Title: Chlamydomonas reinhardtii CHLRE_12g536000v5 – Phospholipid-transporting ATPase [A0A2K3D560]

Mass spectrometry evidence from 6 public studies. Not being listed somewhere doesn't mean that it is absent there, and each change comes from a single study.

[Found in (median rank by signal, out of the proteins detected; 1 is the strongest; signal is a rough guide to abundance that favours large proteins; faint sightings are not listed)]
- cultured cells [no. 2700 of 6200 (4 studies, 2000 to 3700)]

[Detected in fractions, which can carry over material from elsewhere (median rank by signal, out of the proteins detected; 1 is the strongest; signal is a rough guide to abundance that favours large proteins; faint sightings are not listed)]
- cultured cells, extracellular vesicles [no. 76 of 1400 (1 study)]
- cultured cells, cilia [no. 110 of 820 (1 study)]